MIP26555p1 (Dmel\CG5958), Drosophila melanogaster

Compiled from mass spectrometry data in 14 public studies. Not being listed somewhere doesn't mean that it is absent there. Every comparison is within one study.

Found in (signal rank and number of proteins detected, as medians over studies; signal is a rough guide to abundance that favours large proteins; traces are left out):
flight muscle | no. 140 of 2200 (1 study)
prepupa | no. 240 of 6900 (1 study)
midgut | no. 140 of 1400 (3 studies, 130 to 310)
larva | no. 310 of 5100 (2 studies, 270 to 350)
whole body | no. 530 of 4300 (2 studies, 520 to 540)
head | no. 680 of 5300 (3 studies, 220 to 1200)
S2R+ cells | no. 1100 of 4200 (1 study)
male accessory gland | no. 690 of 1500 (1 study)
testis | no. 1500 of 5700 (1 study)
female reproductive tract | no. 820 of 1700 (1 study)

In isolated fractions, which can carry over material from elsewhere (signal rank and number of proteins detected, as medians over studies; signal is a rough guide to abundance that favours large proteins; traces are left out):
L2-4 cells, cytoplasm | no. 710 of 3300 (1 study)
L2-4 cells, membranes | no. 980 of 3900 (1 study)
L2-4 cells, soluble nuclear extract | no. 970 of 3800 (1 study)

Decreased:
POLγ exonuclease-deficient mtDNA mutator vs tamas wild-type control [fat body of third instar Drosophila melanogaster larvae]: 1.9× (n=4)
Fl(2)d knockdown vs lacZ control knockdown [Drosophila S2R+ cells]: 2.2× (n=4)
Virilizer knockdown vs lacZ control knockdown [Drosophila S2R+ cells]: 1.9× (n=4)